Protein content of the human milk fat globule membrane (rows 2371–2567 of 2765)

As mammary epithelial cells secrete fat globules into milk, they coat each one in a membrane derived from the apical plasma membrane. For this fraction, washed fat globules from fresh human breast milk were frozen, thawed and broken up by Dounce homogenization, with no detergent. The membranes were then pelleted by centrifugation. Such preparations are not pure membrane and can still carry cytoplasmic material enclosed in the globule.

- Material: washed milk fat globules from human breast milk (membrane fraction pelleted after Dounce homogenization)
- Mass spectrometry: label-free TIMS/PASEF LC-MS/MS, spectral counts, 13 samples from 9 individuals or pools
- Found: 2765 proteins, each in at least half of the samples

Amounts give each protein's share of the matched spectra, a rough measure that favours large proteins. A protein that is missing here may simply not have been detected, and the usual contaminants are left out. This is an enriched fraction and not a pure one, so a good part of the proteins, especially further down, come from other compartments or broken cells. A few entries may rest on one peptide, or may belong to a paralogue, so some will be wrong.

2371. SRP14 – Signal recognition particle 14 kDa protein  30 ppm, seen in 12 of 13, annotated in: cytoplasm
2372. HPCAL1 – Hippocalcin-like protein 1  30 ppm, seen in 9 of 13, annotated in: membrane
2373. PLIN4 – Perilipin-4  30 ppm, seen in 11 of 13, annotated in: cell membrane and cytoplasm
2374. IFI35 – Interferon-induced 35 kDa protein  30 ppm, seen in 8 of 13, annotated in: cytoplasm and nucleus
2375. COX5A – Cytochrome c oxidase subunit 5A, mitochondrial  30 ppm, seen in 9 of 13, annotated in: mitochondrion
2376. STRN – Striatin  30 ppm, seen in 10 of 13, annotated in: cytoplasm and membrane
2377. CUL3 – Cullin-3  30 ppm, seen in 11 of 13, annotated in: nucleus and Golgi
2378. GFM1 – Elongation factor G, mitochondrial  30 ppm, seen in 8 of 13, annotated in: mitochondrion
2379. SLC35B1 – Solute carrier family 35 member B1  30 ppm, seen in 9 of 13, annotated in: endoplasmic reticulum
2380. DOCK7 – Dedicator of cytokinesis protein 7  30 ppm, seen in 8 of 13, annotated in: cell projection and axon
2381. ST6GAL1 – Beta-galactoside alpha-2,6-sialyltransferase 1  30 ppm, seen in 7 of 13, annotated in: Golgi and secreted
2382. ELP1 – Elongator complex protein 1  30 ppm, seen in 8 of 13, annotated in: cytoplasm and nucleus
2383. SH3BGRL3 – SH3 domain-binding glutamic acid-rich-like protein 3  30 ppm, seen in 9 of 13, annotated in: cytoplasm and cytosol
2384. ARHGEF1 – Rho guanine nucleotide exchange factor 1  30 ppm, seen in 8 of 13, annotated in: cytoplasm and membrane
2385. ZZEF1 – Zinc finger ZZ-type and EF-hand domain-containing protein 1  30 ppm, seen in 8 of 13
2386. SLIRP – SRA stem-loop-interacting RNA-binding protein, mitochondrial  30 ppm, seen in 7 of 13, annotated in: mitochondrion and nucleus
2387. DNAJC12 – DnaJ homolog subfamily C member 12  30 ppm, seen in 8 of 13, annotated in: cytoplasm
2388. FGFBP1 – Fibroblast growth factor-binding protein 1  29 ppm, seen in 9 of 13, annotated in: secreted and extracellular space
2389. SEH1L – Nucleoporin SEH1  29 ppm, seen in 8 of 13, annotated in: chromosome and centromere
2390. UBE3C – Ubiquitin-protein ligase E3C  29 ppm, seen in 8 of 13
2391. PYCR1 – Pyrroline-5-carboxylate reductase 1, mitochondrial  29 ppm, seen in 7 of 13, annotated in: mitochondrion
2392. TXNDC11 – Thioredoxin domain-containing protein 11  29 ppm, seen in 8 of 13, annotated in: endoplasmic reticulum
2393. EXOC3 – Exocyst complex component 3  29 ppm, seen in 9 of 13, annotated in: cytoplasm and perinuclear region
2394. CHMP4A – Charged multivesicular body protein 4a  29 ppm, annotated in: cytoplasmic vesicle membrane and late endosome membrane
2395. ATP1B3 – Sodium/potassium-transporting ATPase subunit beta-3  29 ppm, seen in 8 of 13, annotated in: apical cell membrane and basolateral cell membrane
2396. ICAM1 – Intercellular adhesion molecule 1  29 ppm, annotated in: membrane
2397. UAP1L1 – UDP-N-acetylhexosamine pyrophosphorylase-like protein 1  29 ppm, seen in 9 of 13
2398. UQCRB – Cytochrome b-c1 complex subunit 7  29 ppm, seen in 12 of 13, annotated in: mitochondrion
2399. CZIB – CXXC motif containing zinc binding protein  29 ppm
2400. ELP3 – Elongator complex protein 3  29 ppm, seen in 7 of 13, annotated in: cytoplasm and nucleus
2401. NUTF2 – Nuclear transport factor 2  29 ppm, seen in 7 of 13, annotated in: cytoplasm and cytosol
2402. MAPK14 – Mitogen-activated protein kinase 14  29 ppm, seen in 11 of 13, annotated in: cytoplasm and nucleus
2403. TMEM138 – Transmembrane protein 138  29 ppm, annotated in: vacuole and cell projection
2404. AK5 – Adenylate kinase isoenzyme 5  29 ppm, seen in 9 of 13, annotated in: cytoplasm
2405. TMPRSS11E – Transmembrane protease serine 11E  29 ppm, seen in 8 of 13, annotated in: cell membrane and secreted
2406. PARP12 – Protein mono-ADP-ribosyltransferase PARP12  29 ppm, seen in 10 of 13, annotated in: nucleus and Golgi
2407. CPT2 – Carnitine O-palmitoyltransferase 2, mitochondrial  29 ppm, seen in 7 of 13, annotated in: mitochondrion
2408. PSMB9 – Proteasome subunit beta type-9  28 ppm, seen in 11 of 13, annotated in: cytoplasm and nucleus
2409. ATG7 – Ubiquitin-like modifier-activating enzyme ATG7  28 ppm, seen in 8 of 13, annotated in: cytoplasm and preautophagosomal structure
2410. STK25 – Serine/threonine-protein kinase 25  28 ppm, seen in 10 of 13, annotated in: cytoplasm and Golgi
2411. PPIL1 – Peptidyl-prolyl cis-trans isomerase-like 1  28 ppm, seen in 8 of 13, annotated in: nucleus
2412. ATXN2L – Ataxin-2-like protein  28 ppm, seen in 11 of 13, annotated in: membrane and cytoplasm
2413. RAB20 – Ras-related protein Rab-20  28 ppm, seen in 9 of 13, annotated in: Golgi and cytoplasmic vesicle
2414. USE1 – Vesicle transport protein USE1  28 ppm, seen in 11 of 13, annotated in: endoplasmic reticulum
2415. HINT1 – Adenosine 5'-monophosphoramidase HINT1  28 ppm, seen in 9 of 13, annotated in: cytoplasm and nucleus
2416. BOK – Bcl-2-related ovarian killer protein  28 ppm, seen in 10 of 13, annotated in: mitochondrion and endoplasmic reticulum
2417. SMIM11 – Small integral membrane protein 11  28 ppm, seen in 12 of 13, annotated in: membrane
2418. PMPCA – Mitochondrial-processing peptidase subunit alpha  28 ppm, seen in 8 of 13, annotated in: mitochondrion
2419. ARSD – Arylsulfatase D  28 ppm, seen in 8 of 13, annotated in: lysosome
2420. GUSB – Beta-glucuronidase  28 ppm, seen in 9 of 13, annotated in: lysosome
2421. BRI3BP – BRI3-binding protein  28 ppm, seen in 10 of 13, annotated in: mitochondrion
2422. NAA25 – N-alpha-acetyltransferase 25, NatB auxiliary subunit  28 ppm, seen in 8 of 13, annotated in: cytoplasm
2423. SLC36A1 – Proton-coupled amino acid transporter 1  28 ppm, seen in 9 of 13, annotated in: cell membrane and apical cell membrane
2424. ERO1B – ERO1-like protein beta  28 ppm, seen in 8 of 13, annotated in: endoplasmic reticulum
2425. NPC1 – NPC intracellular cholesterol transporter 1  28 ppm, seen in 8 of 13, annotated in: late endosome membrane and lysosome
2426. GIMAP2 – GTPase IMAP family member 2  28 ppm, seen in 11 of 13, annotated in: lipid droplet
2427. DGKH – Diacylglycerol kinase eta  28 ppm, seen in 8 of 13, annotated in: cytoplasm and cell membrane
2428. PFKFB2 – 6-phosphofructo-2-kinase/fructose-2,6-bisphosphatase 2  28 ppm, seen in 9 of 13
2429. RIC8A – Chaperone Ric-8A  28 ppm, seen in 8 of 13, annotated in: cytoplasm and cell cortex
2430. TBC1D17 – TBC1 domain family member 17  28 ppm, seen in 9 of 13, annotated in: cytoplasmic vesicle and autophagosome
2431. BTN3A3 – Butyrophilin subfamily 3 member A3  28 ppm, seen in 9 of 13, annotated in: cell membrane
2432. SH3GL1 – Endophilin-A2  27 ppm, seen in 8 of 13, annotated in: cytoplasm and early endosome membrane
2433. PLEKHS1 – Pleckstrin homology domain-containing family S member 1  27 ppm, seen in 7 of 13
2434. SETD3 – Actin-histidine N-methyltransferase  27 ppm, seen in 7 of 13, annotated in: cytoplasm and nucleus
2435. NF2 – Merlin  27 ppm, seen in 10 of 13, annotated in: cell projection and filopodium membrane
2436. ARMC1 – Armadillo repeat-containing protein 1  27 ppm, seen in 8 of 13, annotated in: cytoplasm and mitochondrion
2437. MTCH1 – Mitochondrial carrier homolog 1  27 ppm, seen in 12 of 13, annotated in: mitochondrion
2438. CD40 – Tumor necrosis factor receptor superfamily member 5  27 ppm, seen in 9 of 13, annotated in: cell membrane and secreted
2439. RHOU – Rho-related GTP-binding protein RhoU  27 ppm, seen in 8 of 13, annotated in: cell membrane and Golgi
2440. LRRC8E – Volume-regulated anion channel subunit LRRC8E  27 ppm, seen in 12 of 13, annotated in: cell membrane and endoplasmic reticulum
2441. STC1 – Stanniocalcin-1  27 ppm, seen in 7 of 13, annotated in: secreted
2442. ACAD11 – Acyl-CoA dehydrogenase family member 11  27 ppm, seen in 7 of 13, annotated in: peroxisome and mitochondrion
2443. WIPI2 – WD repeat domain phosphoinositide-interacting protein 2  27 ppm, seen in 7 of 13, annotated in: preautophagosomal structure membrane
2444. IP6K1 – Inositol hexakisphosphate kinase 1  27 ppm, seen in 8 of 13, annotated in: cytoplasm and nucleus
2445. MAP4K2 – Mitogen-activated protein kinase kinase kinase kinase 2  27 ppm, seen in 10 of 13, annotated in: cytoplasm and basolateral cell membrane
2446. QDPR – Dihydropteridine reductase  27 ppm, seen in 8 of 13
2447. ACAD9 – Complex I assembly factor ACAD9, mitochondrial  26 ppm, seen in 9 of 13, annotated in: mitochondrion
2448. IGKV4-1 – Immunoglobulin kappa variable 4-1  26 ppm, seen in 7 of 13, annotated in: secreted and cell membrane
2449. SNF8 – Vacuolar-sorting protein SNF8  26 ppm, seen in 12 of 13, annotated in: cytoplasm and endosome membrane
2450. SNRPF – Small nuclear ribonucleoprotein F  26 ppm, seen in 12 of 13, annotated in: cytoplasm and cytosol
2451. APP – Amyloid-beta precursor protein  26 ppm, seen in 8 of 13, annotated in: cell membrane and membrane
2452. MCFD2 – Multiple coagulation factor deficiency protein 2  26 ppm, seen in 12 of 13, annotated in: endoplasmic reticulum and Golgi
2453. ATP10D – Phospholipid-transporting ATPase VD  26 ppm, seen in 11 of 13, annotated in: cell membrane and endoplasmic reticulum
2454. BLMH – Bleomycin hydrolase  26 ppm, seen in 8 of 13, annotated in: cytoplasm and cytoplasmic granule
2455. FUCA1 – Tissue alpha-L-fucosidase  26 ppm, seen in 7 of 13, annotated in: lysosome
2456. VPS9D1 – VPS9 domain-containing protein 1  26 ppm, seen in 10 of 13
2457. HNRNPR – Heterogeneous nuclear ribonucleoprotein R  26 ppm, seen in 11 of 13, annotated in: nucleus and microsome
2458. RADIL – Ras-associating and dilute domain-containing protein  26 ppm, seen in 10 of 13
2459. CTSB – Cathepsin B  26 ppm, seen in 9 of 13, annotated in: lysosome and melanosome
2460. SENP8 – Sentrin-specific protease 8  26 ppm, seen in 12 of 13
2461. GSTM2 – Glutathione S-transferase Mu 2  26 ppm, seen in 7 of 13, annotated in: cytoplasm
2462. PGM2 – Phosphopentomutase  26 ppm, seen in 9 of 13, annotated in: cytoplasm and cytosol
2463. UQCR11 – Cytochrome b-c1 complex subunit 10  26 ppm, seen in 7 of 13, annotated in: mitochondrion
2464. HNRNPL – Heterogeneous nuclear ribonucleoprotein L  26 ppm, seen in 10 of 13, annotated in: nucleus and nucleoplasm
2465. CHCHD3 – MICOS complex subunit MIC19  26 ppm, seen in 7 of 13, annotated in: mitochondrion and cytoplasm
2466. ALG13 – UDP-N-acetylglucosamine transferase subunit ALG13  26 ppm, seen in 11 of 13, annotated in: endoplasmic reticulum
2467. MT-ND1 – NADH-ubiquinone oxidoreductase chain 1  26 ppm, seen in 8 of 13, annotated in: mitochondrion
2468. UBQLN2 – Ubiquilin-2  26 ppm, seen in 9 of 13, annotated in: cytoplasm and nucleus
2469. ATP6AP1 – V-type proton ATPase subunit S1  26 ppm, seen in 8 of 13, annotated in: endoplasmic reticulum and cytoplasmic vesicle
2470. WDR45 – WD repeat domain phosphoinositide-interacting protein 4  26 ppm, seen in 9 of 13, annotated in: preautophagosomal structure and cytoplasm
2471. GOT2 – Aspartate aminotransferase, mitochondrial  26 ppm, seen in 11 of 13, annotated in: mitochondrion and cell membrane
2472. CARD6 – Caspase recruitment domain-containing protein 6  26 ppm, seen in 8 of 13
2473. VPS33A – Vacuolar protein sorting-associated protein 33A  26 ppm, seen in 8 of 13, annotated in: cytoplasmic vesicle and late endosome membrane
2474. GIT1 – ARF GTPase-activating protein GIT1  26 ppm, seen in 8 of 13, annotated in: cytoplasm and synapse
2475. LAMTOR3 – Ragulator complex protein LAMTOR3  26 ppm, seen in 11 of 13, annotated in: late endosome membrane
2476. SSBP1 – Single-stranded DNA-binding protein, mitochondrial  26 ppm, seen in 9 of 13, annotated in: mitochondrion
2477. LSM2 – U6 snRNA-associated Sm-like protein LSm2  26 ppm, seen in 11 of 13, annotated in: nucleus
2478. USP7 – Ubiquitin carboxyl-terminal hydrolase 7  26 ppm, seen in 7 of 13, annotated in: nucleus and cytoplasm
2479. WDR59 – GATOR2 complex protein WDR59  26 ppm, seen in 7 of 13, annotated in: lysosome
2480. FAM3B – Protein FAM3B  26 ppm, seen in 8 of 13, annotated in: secreted
2481. TLR3 – Toll-like receptor 3  25 ppm, seen in 8 of 13, annotated in: endoplasmic reticulum and endosome membrane
2482. UBE3A – Ubiquitin-protein ligase E3A  25 ppm, seen in 8 of 13, annotated in: cytoplasm and nucleus
2483. RWDD1 – RWD domain-containing protein 1  25 ppm, seen in 7 of 13
2484. HNRNPF – Heterogeneous nuclear ribonucleoprotein F  25 ppm, seen in 9 of 13, annotated in: nucleus and nucleoplasm
2485. NDUFAF4 – NADH dehydrogenase [ubiquinone] 1 alpha subcomplex assembly factor 4  25 ppm, seen in 8 of 13, annotated in: mitochondrion and membrane
2486. CALM1/CALM2/CALM3 – Calmodulin-1  25 ppm, seen in 9 of 13, annotated in: cytoplasm and cytoskeleton
2487. DEFA1/DEFA3 – Neutrophil defensin 1  25 ppm, seen in 9 of 13, annotated in: secreted
2488. PLCG2 – 1-phosphatidylinositol 4,5-bisphosphate phosphodiesterase gamma-2  25 ppm, seen in 8 of 13, annotated in: membrane raft
2489. TNFSF10 – Tumor necrosis factor ligand superfamily member 10  25 ppm, seen in 10 of 13, annotated in: cell membrane and secreted
2490. F10 – Coagulation factor X  25 ppm, seen in 8 of 13, annotated in: secreted
2491. FPGT – Fucose-1-phosphate guanylyltransferase  25 ppm, seen in 7 of 13, annotated in: cytoplasm
2492. FN3KRP – Ketosamine-3-kinase  25 ppm, seen in 8 of 13
2493. GUCD1 – Protein GUCD1  25 ppm, seen in 8 of 13
2494. GPR107 – Protein GPR107  25 ppm, seen in 8 of 13, annotated in: cell membrane and Golgi
2495. FBXL20 – F-box/LRR-repeat protein 20  25 ppm, seen in 8 of 13, annotated in: cytoplasm
2496. ECHDC1 – Ethylmalonyl-CoA decarboxylase  25 ppm, seen in 8 of 13, annotated in: cytoplasm and cytosol
2497. ARPC5 – Actin-related protein 2/3 complex subunit 5  25 ppm, seen in 11 of 13, annotated in: cytoplasm and cytoskeleton
2498. STIM2 – Stromal interaction molecule 2  25 ppm, seen in 8 of 13, annotated in: endoplasmic reticulum
2499. DIRAS2 – GTP-binding protein Di-Ras2  25 ppm, seen in 9 of 13, annotated in: cell membrane
2500. WASF2 – Actin-binding protein WASF2  25 ppm, seen in 9 of 13, annotated in: cytoplasm and cytoskeleton
2501. GGACT – Gamma-glutamylaminecyclotransferase  25 ppm, seen in 9 of 13
2502. UQCR10 – Cytochrome b-c1 complex subunit 9  25 ppm, seen in 10 of 13, annotated in: mitochondrion
2503. FBXO7 – F-box only protein 7  25 ppm, seen in 11 of 13, annotated in: cytoplasm and nucleus
2504. RAB38 – Ras-related protein Rab-38  25 ppm, seen in 7 of 13, annotated in: cell membrane and melanosome
2505. PROCR – Endothelial protein C receptor  24 ppm, seen in 7 of 13, annotated in: membrane
2506. METTL9 – Protein-L-histidine N-pros-methyltransferase  24 ppm, seen in 11 of 13, annotated in: endoplasmic reticulum and mitochondrion
2507. PRKAG2 – 5'-AMP-activated protein kinase subunit gamma-2  24 ppm, seen in 8 of 13
2508. NTMT1 – N-terminal Xaa-Pro-Lys N-methyltransferase 1  24 ppm, seen in 11 of 13, annotated in: nucleus
2509. EIF4E – Eukaryotic translation initiation factor 4E  24 ppm, seen in 12 of 13, annotated in: cytoplasm and p-body
2510. PTER – N-acetyltaurine hydrolase  24 ppm, seen in 9 of 13, annotated in: cytoplasm and cytosol
2511. GAMT – Guanidinoacetate N-methyltransferase  24 ppm, seen in 9 of 13
2512. PTK2 – Focal adhesion kinase 1  24 ppm, seen in 11 of 13, annotated in: cell junction and focal adhesion
2513. SLC66A3 – Solute carrier family 66 member 3  24 ppm, seen in 10 of 13, annotated in: membrane
2514. PCDHB3 – Protocadherin beta-3  24 ppm, seen in 7 of 13, annotated in: cell membrane
2515. PDGFC – Platelet-derived growth factor C  24 ppm, seen in 9 of 13, annotated in: cytoplasm and cytosol
2516. GGCT – Gamma-glutamylcyclotransferase  24 ppm, seen in 7 of 13
2517. LPCAT2 – Lysophosphatidylcholine acyltransferase 2  24 ppm, seen in 7 of 13, annotated in: endoplasmic reticulum and Golgi
2518. SLC35A2 – UDP-galactose translocator  24 ppm, seen in 9 of 13, annotated in: endoplasmic reticulum and Golgi
2519. MAN2A1 – Alpha-mannosidase 2  24 ppm, seen in 8 of 13, annotated in: Golgi
2520. FGGY – FGGY carbohydrate kinase domain-containing protein  24 ppm, seen in 9 of 13
2521. CNOT2 – CCR4-NOT transcription complex subunit 2  24 ppm, seen in 7 of 13, annotated in: cytoplasm and nucleus
2522. LPP – Lipoma-preferred partner  24 ppm, seen in 9 of 13, annotated in: nucleus and cytoplasm
2523. GSTA1 – Glutathione S-transferase A1  24 ppm, seen in 9 of 13, annotated in: cytoplasm
2524. VPS37A – Vacuolar protein sorting-associated protein 37A  24 ppm, seen in 9 of 13, annotated in: late endosome membrane and nucleus
2525. LPIN2 – Phosphatidate phosphatase LPIN2  24 ppm, seen in 9 of 13, annotated in: nucleus and cytoplasm
2526. MOCS2 – Molybdopterin synthase catalytic subunit  24 ppm, seen in 11 of 13, annotated in: cytoplasm and cytosol
2527. GPX7 – Glutathione peroxidase 7  24 ppm, seen in 8 of 13, annotated in: secreted
2528. SLC41A1 – Solute carrier family 41 member 1  24 ppm, seen in 9 of 13, annotated in: cell membrane and basolateral cell membrane
2529. MPC1 – Mitochondrial pyruvate carrier 1  24 ppm, seen in 7 of 13, annotated in: mitochondrion
2530. USP10 – Ubiquitin carboxyl-terminal hydrolase 10  24 ppm, seen in 8 of 13, annotated in: cytoplasm and nucleus
2531. ARHGEF2 – Rho guanine nucleotide exchange factor 2  24 ppm, seen in 8 of 13, annotated in: cytoplasm and cytoskeleton
2532. TRIP6 – Thyroid receptor-interacting protein 6  24 ppm, seen in 7 of 13, annotated in: cytoplasm and cytoskeleton
2533. PEX13 – Peroxisomal membrane protein PEX13  24 ppm, seen in 8 of 13, annotated in: peroxisome
2534. CAPN7 – Calpain-7  23 ppm, seen in 7 of 13, annotated in: nucleus
2535. SAMD9L – Sterile alpha motif domain-containing protein 9-like  23 ppm, seen in 7 of 13, annotated in: early endosome and mitochondrion
2536. EPB41L1 – Band 4.1-like protein 1  23 ppm, seen in 7 of 13, annotated in: cytoplasm and cytoskeleton
2537. MAP3K5 – Mitogen-activated protein kinase kinase kinase 5  23 ppm, seen in 7 of 13, annotated in: cytoplasm and endoplasmic reticulum
2538. HFE – Hereditary hemochromatosis protein  23 ppm, seen in 9 of 13, annotated in: cell membrane
2539. ERI3 – ERI1 exoribonuclease 3  23 ppm, seen in 9 of 13
2540. NCK2/NCK1 – Cytoplasmic protein NCK2  23 ppm, seen in 12 of 13, annotated in: cytoplasm and endoplasmic reticulum
2541. PLA2G4C – Cytosolic phospholipase A2 gamma  23 ppm, seen in 8 of 13, annotated in: cell membrane and endoplasmic reticulum
2542. ARL6IP1 – ADP-ribosylation factor-like protein 6-interacting protein 1  23 ppm, seen in 10 of 13, annotated in: endomembrane system and endoplasmic reticulum
2543. STIM1/STIM2 – Stromal interaction molecule 1  23 ppm, seen in 7 of 13, annotated in: cell membrane and endoplasmic reticulum
2544. RIMOC1 – RAB7A-interacting MON1-CCZ1 complex subunit 1  23 ppm, seen in 9 of 13, annotated in: cytoplasm and cytosol
2545. RGL1 – Ral guanine nucleotide dissociation stimulator-like 1  23 ppm, seen in 10 of 13
2546. RPL36A/RPL36AL – Large ribosomal subunit protein eL42  22 ppm, seen in 11 of 13, annotated in: cytoplasm
2547. PSMB5 – Proteasome subunit beta type-5  22 ppm, seen in 10 of 13, annotated in: cytoplasm and nucleus
2548. NTRK2 – BDNF/NT-3 growth factors receptor  22 ppm, seen in 9 of 13, annotated in: cell membrane and endosome membrane
2549. ABHD6 – Monoacylglycerol lipase ABHD6  22 ppm, seen in 8 of 13, annotated in: late endosome membrane and lysosome
2550. BET1 – BET1 homolog  22 ppm, seen in 11 of 13, annotated in: endoplasmic reticulum and Golgi
2551. IGLV3-9/IGLV3-21 – Immunoglobulin lambda variable 3-9  22 ppm, seen in 9 of 13, annotated in: secreted and cell membrane
2552. TMUB1 – Transmembrane and ubiquitin-like domain-containing protein 1  22 ppm, seen in 9 of 13, annotated in: membrane and postsynaptic cell membrane
2553. PLS1 – Plastin-1  22 ppm, seen in 9 of 13, annotated in: cytoplasm and cell projection
2554. SNX30 – Sorting nexin-30  22 ppm, annotated in: early endosome membrane
2555. PRUNE1 – Exopolyphosphatase PRUNE1  22 ppm, seen in 9 of 13, annotated in: cytoplasm and nucleus
2556. COMMD9 – COMM domain-containing protein 9  22 ppm, seen in 10 of 13, annotated in: nucleus and cytoplasmic vesicle
2557. VAMP7 – Vesicle-associated membrane protein 7  22 ppm, seen in 10 of 13, annotated in: cytoplasmic vesicle and secretory vesicle membrane
2558. PAK2 – Serine/threonine-protein kinase PAK 2  22 ppm, seen in 8 of 13, annotated in: cytoplasm and nucleus
2559. SYPL1 – Synaptophysin-like protein 1  22 ppm, seen in 8 of 13, annotated in: cytoplasmic vesicle membrane and melanosome
2560. RAE1 – mRNA export factor RAE1  22 ppm, seen in 12 of 13, annotated in: cytoplasm and nucleus
2561. ABHD10 – Palmitoyl-protein thioesterase ABHD10, mitochondrial  22 ppm, seen in 10 of 13, annotated in: mitochondrion
2562. MTMR2 – Phosphatidylinositol-3,5-bisphosphate 3-phosphatase MTMR2  22 ppm, seen in 9 of 13, annotated in: cytoplasm and early endosome membrane
2563. IGSF8 – Immunoglobulin superfamily member 8  22 ppm, seen in 7 of 13, annotated in: cell membrane
2564. DGKQ – Diacylglycerol kinase theta  22 ppm, seen in 10 of 13, annotated in: cytoplasm and cytosol
2565. STX16 – Syntaxin-16  22 ppm, seen in 10 of 13, annotated in: Golgi and cytoplasm
2566. VPS13A – Intermembrane lipid transfer protein VPS13A  22 ppm, seen in 7 of 13, annotated in: mitochondrion and endoplasmic reticulum
2567. ATP6V0A2 – V-type proton ATPase 116 kDa subunit a 2  22 ppm, seen in 7 of 13, annotated in: cell membrane and endosome membrane